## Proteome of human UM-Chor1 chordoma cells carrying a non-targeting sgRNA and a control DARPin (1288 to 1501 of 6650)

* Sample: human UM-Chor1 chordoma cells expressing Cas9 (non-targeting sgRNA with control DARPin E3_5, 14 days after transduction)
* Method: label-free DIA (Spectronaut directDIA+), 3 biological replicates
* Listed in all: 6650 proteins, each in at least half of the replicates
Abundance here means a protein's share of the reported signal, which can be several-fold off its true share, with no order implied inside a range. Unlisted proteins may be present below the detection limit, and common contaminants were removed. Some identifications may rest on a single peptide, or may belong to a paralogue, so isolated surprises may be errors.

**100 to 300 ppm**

| gene | name |
| --- | --- |
| ACAA1 | 3-ketoacyl-CoA thiolase, peroxisomal |
| ACOT9 | Acyl-coenzyme A thioesterase 9, mitochondrial |
| AIFM2 | Ferroptosis suppressor protein 1 |
| ALG9 | Alpha-1,2-mannosyltransferase ALG9 |
| ANKRD44 | Serine/threonine-protein phosphatase 6 regulatory ankyrin repeat subunit B |
| ASMTL | Probable bifunctional dTTP/UTP pyrophosphatase/methyltransferase protein |
| ATL1 | Atlastin-1 |
| ATP2B4 | Plasma membrane calcium-transporting ATPase 4 |
| ATXN10 | Ataxin-10 |
| BPNT1 | 3'(2'),5'-bisphosphate nucleotidase 1 |
| C1orf198 | Uncharacterized protein C1orf198 |
| CACNG6 | Voltage-dependent calcium channel gamma-6 subunit |
| CARM1 | Histone-arginine methyltransferase CARM1 |
| CCDC9B | Coiled-coil domain-containing protein 9B |
| CD2AP | CD2-associated protein |
| CLINT1 | Clathrin interactor 1 |
| CNPY3 | Protein canopy homolog 3 |
| CPSF6 | Cleavage and polyadenylation specificity factor subunit 6 |
| CSNK2A2 | Casein kinase II subunit alpha' |
| CTSC | Dipeptidyl peptidase 1 |
| DDX39A | ATP-dependent RNA helicase DDX39A |
| DDX39B | Spliceosome RNA helicase DDX39B |
| DHPS | Deoxyhypusine synthase |
| DYNC1LI1 | Cytoplasmic dynein 1 light intermediate chain 1 |
| EBNA1BP2 | Probable rRNA-processing protein EBP2 |
| EMC4 | ER membrane protein complex subunit 4 |
| EMC7 | Endoplasmic reticulum membrane protein complex subunit 7 |
| EMG1 | Ribosomal RNA small subunit methyltransferase NEP1 |
| ENSEMBL:ENSBTAP00000037665 | taurus) similar to Pregnancy zone protein, partial |
| ERAP2 | Endoplasmic reticulum aminopeptidase 2 |
| EXOC4 | Exocyst complex component 4 |
| EXOSC4 | Exosome complex component RRP41 |
| FLNC | Filamin-C |
| FN1 | Fibronectin |
| FRMD8 | FERM domain-containing protein 8 |
| FXR1 | RNA-binding protein FXR1 |
| FXR2 | RNA-binding protein FXR2 |
| GAR1 | H/ACA ribonucleoprotein complex subunit 1 |
| GOLT1B | Vesicle transport protein GOT1B |
| HDDC2 | 5'-deoxynucleotidase HDDC2 |
| HMGA1 | High mobility group protein HMG-I/HMG-Y |
| IER3IP1 | Immediate early response 3-interacting protein 1 |
| IKBIP | Inhibitor of nuclear factor kappa-B kinase-interacting protein |
| IRGQ | Immunity-related GTPase family Q protein |
| LANCL2 | LanC-like protein 2 |
| LETM1 | Mitochondrial proton/calcium exchanger protein |
| LNPK | Endoplasmic reticulum junction formation protein lunapark |
| LSM12 | Protein LSM12 |
| MRC2 | C-type mannose receptor 2 |
| MRI1 | Methylthioribose-1-phosphate isomerase |
| MT-CO2 | Cytochrome c oxidase subunit 2 |
| MTHFD1L | Monofunctional C1-tetrahydrofolate synthase, mitochondrial |
| MYL6 | Myosin light polypeptide 6 |
| NAT10 | RNA cytidine acetyltransferase |
| NCSTN | Nicastrin |
| NEDD8 | Ubiquitin-like protein NEDD8 |
| NHLRC2 | NHL repeat-containing protein 2 |
| NIPSNAP3A | Protein NipSnap homolog 3A |
| NOP16 | Nucleolar protein 16 |
| NUDCD1 | NudC domain-containing protein 1 |
| PAAF1 | Proteasomal ATPase-associated factor 1 |
| PAK2 | Serine/threonine-protein kinase PAK 2 |
| PARP1 | Poly [ADP-ribose] polymerase 1 |
| PAWR | PRKC apoptosis WT1 regulator protein |
| PFDN2 | Prefoldin subunit 2 |
| PICALM | Phosphatidylinositol-binding clathrin assembly protein |
| PITPNB | Phosphatidylinositol transfer protein beta isoform |
| PLPBP | Pyridoxal phosphate homeostasis protein |
| POFUT1 | GDP-fucose protein O-fucosyltransferase 1 |
| PPIC | Peptidyl-prolyl cis-trans isomerase C |
| PPM1F | Protein phosphatase 1F |
| PPP3CA | Protein phosphatase 3 catalytic subunit alpha |
| PPP6C | Serine/threonine-protein phosphatase 6 catalytic subunit |
| PTGES2 | Prostaglandin E synthase 2 |
| PTPN12 | Tyrosine-protein phosphatase non-receptor type 12 |
| RAB3GAP2 | Rab3 GTPase-activating protein non-catalytic subunit |
| RABL3 | Rab-like protein 3 |
| RAD23B | UV excision repair protein RAD23 homolog B |
| RBM14 | RNA-binding protein 14 |
| RDH14 | Retinol dehydrogenase 14 |
| REXO2 | Oligoribonuclease, mitochondrial |
| RO60 | RNA-binding protein RO60 |
| RPL37A | Large ribosomal subunit protein eL43 |
| RRAS2 | Ras-related protein R-Ras2 |
| RTCA | RNA 3'-terminal phosphate cyclase |
| SCFD1 | Sec1 family domain-containing protein 1 |
| SEC23IP | SEC23-interacting protein |
| SH3GL1 | Endophilin-A2 |
| SLC17A5 | Sialin |
| SLC25A12 | Electrogenic aspartate/glutamate antiporter SLC25A12, mitochondrial |
| SNRPE | Small nuclear ribonucleoprotein E |
| SPTLC1 | Serine palmitoyltransferase 1 |
| SRP68 | Signal recognition particle subunit SRP68 |
| SRP72 | Signal recognition particle subunit SRP72 |
| STXBP6 | Syntaxin-binding protein 6 |
| TEX2 | Testis-expressed protein 2 |
| THOP1 | Thimet oligopeptidase |
| TMX3 | Protein disulfide-isomerase TMX3 |
| TPM3 | Tropomyosin alpha-3 chain |
| TRIM58 | E3 ubiquitin-protein ligase TRIM58 |
| UAP1L1 | UDP-N-acetylhexosamine pyrophosphorylase-like protein 1 |
| UBAP2L | Ubiquitin-associated protein 2-like |
| UBE2H | Ubiquitin-conjugating enzyme E2 H |
| UBXN4 | UBX domain-containing protein 4 |
| UPP1 | Uridine phosphorylase 1 |
| UROD | Uroporphyrinogen decarboxylase |
| ZFPL1 | Zinc finger protein-like 1 |
| ZMPSTE24 | CAAX prenyl protease 1 homolog |
| ZNF207 | BUB3-interacting and GLEBS motif-containing protein ZNF207 |

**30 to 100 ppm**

| gene | description |
| --- | --- |
| ACADM | Medium-chain specific acyl-CoA dehydrogenase, mitochondrial |
| AGPS | Alkyldihydroxyacetonephosphate synthase, peroxisomal |
| ALDH16A1 | Aldehyde dehydrogenase family 16 member A1 |
| ALDH18A1 | Delta-1-pyrroline-5-carboxylate synthase |
| ALG2 | Alpha-1,3/1,6-mannosyltransferase ALG2 |
| ARF5 | ADP-ribosylation factor 5 |
| ARL3 | ADP-ribosylation factor-like protein 3 |
| ARPP19 | cAMP-regulated phosphoprotein 19 |
| ATAD3A | ATPase family AAA domain-containing protein 3A |
| CCAR2 | Cell cycle and apoptosis regulator protein 2 |
| CHMP3 | Charged multivesicular body protein 3 |
| CHMP5 | Charged multivesicular body protein 5 |
| COASY | Bifunctional coenzyme A synthase |
| COX20 | Cytochrome c oxidase assembly protein COX20, mitochondrial |
| COX4I1 | Cytochrome c oxidase subunit 4 isoform 1, mitochondrial |
| CPSF7 | Cleavage and polyadenylation specificity factor subunit 7 |
| DAZAP1 | DAZ-associated protein 1 |
| DCTN4 | Dynactin subunit 4 |
| DDX3Y | ATP-dependent RNA helicase DDX3Y |
| DNAJC9 | DnaJ homolog subfamily C member 9 |
| DPP9 | Dipeptidyl peptidase 9 |
| DRAP1 | Dr1-associated corepressor |
| ECI1 | Enoyl-CoA delta isomerase 1, mitochondrial |
| ECPAS | Proteasome adapter and scaffold protein ECM29 |
| EIF2B5 | Translation initiation factor eIF2B subunit epsilon |
| ERCC2 | General transcription and DNA repair factor IIH helicase subunit XPD |
| FAHD1 | Oxaloacetate tautomerase FAHD1, mitochondrial |
| FKBP11 | Peptidyl-prolyl cis-trans isomerase FKBP11 |
| FOXK1 | Forkhead box protein K1 |
| GJA1 | Gap junction alpha-1 protein |
| GNAI3 | Guanine nucleotide-binding protein G(i) subunit alpha-3 |
| GRB2 | Growth factor receptor-bound protein 2 |
| GSN | Gelsolin |
| GTF2F2 | General transcription factor IIF subunit 2 |
| HNRNPUL1 | Heterogeneous nuclear ribonucleoprotein U-like protein 1 |
| HSPBP1 | Hsp70-binding protein 1 |
| IDH3A | Isocitrate dehydrogenase [NAD] subunit alpha, mitochondrial |
| IDH3B | Isocitrate dehydrogenase [NAD] subunit beta, mitochondrial |
| IMPDH1 | Inosine-5'-monophosphate dehydrogenase 1 |
| ISOC1 | Isochorismatase domain-containing protein 1 |
| ITGB1 | Integrin beta-1 |
| KIF2A | Kinesin-like protein KIF2A |
| KPNA2 | Importin subunit alpha-1 |
| KPNA4 | Importin subunit alpha-3 |
| LLGL1 | Lethal(2) giant larvae protein homolog 1 |
| LRRC40 | Leucine-rich repeat-containing protein 40 |
| MARCKS | Myristoylated alanine-rich C-kinase substrate |
| MGAT1 | Alpha-1,3-mannosyl-glycoprotein 2-beta-N-acetylglucosaminyltransferase |
| MTMR2 | Phosphatidylinositol-3,5-bisphosphate 3-phosphatase MTMR2 |
| MVD | Diphosphomevalonate decarboxylase |
| NAA10 | N-alpha-acetyltransferase 10 |
| NAPRT | Nicotinate phosphoribosyltransferase |
| NCAPD3 | Condensin-2 complex subunit D3 |
| NCEH1 | Neutral cholesterol ester hydrolase 1 |
| NOP2 | 28S rRNA (cytosine(4447)-C(5))-methyltransferase |
| NQO2 | Ribosyldihydronicotinamide dehydrogenase [quinone] |
| NUDT19 | Acyl-coenzyme A diphosphatase NUDT19 |
| OSGEP | tRNA N6-adenosine threonylcarbamoyltransferase |
| P3H1 | Prolyl 3-hydroxylase 1 |
| PARVA | Alpha-parvin |
| PELP1 | Proline-, glutamic acid- and leucine-rich protein 1 |
| PES1 | Pescadillo homolog |
| PIP4K2C | Phosphatidylinositol 5-phosphate 4-kinase type-2 gamma |
| PKN2 | Serine/threonine-protein kinase N2 |
| PLIN3 | Perilipin-3 |
| PMPCB | Mitochondrial-processing peptidase subunit beta |
| POGLUT3 | Protein O-glucosyltransferase 3 |
| POLR1G | DNA-directed RNA polymerase I subunit RPA34 |
| PPP1CC | Serine/threonine-protein phosphatase PP1-gamma catalytic subunit |
| PPP1R13L | RelA-associated inhibitor |
| PPP5C | Serine/threonine-protein phosphatase 5 |
| PRMT3 | Protein arginine N-methyltransferase 3 |
| PRPF4 | U4/U6 small nuclear ribonucleoprotein Prp4 |
| PYM1 | Partner of Y14 and mago |
| RAB5A | Ras-related protein Rab-5A |
| RAB5B | Ras-related protein Rab-5B |
| RAE1 | mRNA export factor RAE1 |
| RANGAP1 | Ran GTPase-activating protein 1 |
| RBBP9 | Serine hydrolase RBBP9 |
| RHOB | Rho-related GTP-binding protein RhoB |
| RRM2 | Ribonucleoside-diphosphate reductase subunit M2 |
| SDHA | Succinate dehydrogenase [ubiquinone] flavoprotein subunit, mitochondrial |
| SERPINB11 | Serpin B11 |
| SLC25A1 | Tricarboxylate transport protein, mitochondrial |
| SLC35F6 | Solute carrier family 35 member F6 |
| SLFN5 | Schlafen family member 5 |
| SNX18 | Sorting nexin-18 |
| SRP54 | Signal recognition particle subunit SRP54 |
| STXBP1 | Syntaxin-binding protein 1 |
| SUCLG1 | Succinate--CoA ligase [ADP/GDP-forming] subunit alpha, mitochondrial |
| SUGP2 | SURP and G-patch domain-containing protein 2 |
| SYNGR2 | Synaptogyrin-2 |
| TFAM | Transcription factor A, mitochondrial |
| TIGAR | Fructose-2,6-bisphosphatase TIGAR |
| TJP1 | Tight junction protein 1 |
| TM9SF1 | Transmembrane 9 superfamily member 1 |
| TMED5 | Transmembrane emp24 domain-containing protein 5 |
| TOMM70 | Mitochondrial import receptor subunit TOM70 |
| TRIM16 | Tripartite motif-containing protein 16 |
| TSPAN3 | Tetraspanin-3 |
| UBE2L3 | Ubiquitin-conjugating enzyme E2 L3 |
| UMPS | Uridine 5'-monophosphate synthase |
| WDFY1 | WD repeat and FYVE domain-containing protein 1 |
| XPNPEP1 | Xaa-Pro aminopeptidase 1 |
| XPO7 | Exportin-7 |